**A0A3B6JL49 Argininosuccinate lyase in Triticum aestivum**

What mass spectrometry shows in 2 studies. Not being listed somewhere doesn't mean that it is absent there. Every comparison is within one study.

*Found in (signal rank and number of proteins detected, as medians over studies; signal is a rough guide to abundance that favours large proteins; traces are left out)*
• root  #700 of 6100 (1 study)
• leaf  #1100 of 4100 (1 study)

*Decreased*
• drought (20% PEG-6000, 8 days) vs control — leaves of hydroponically grown wheat seedlings (cultivar Leningradskaya 6) — 1.4x (n=3)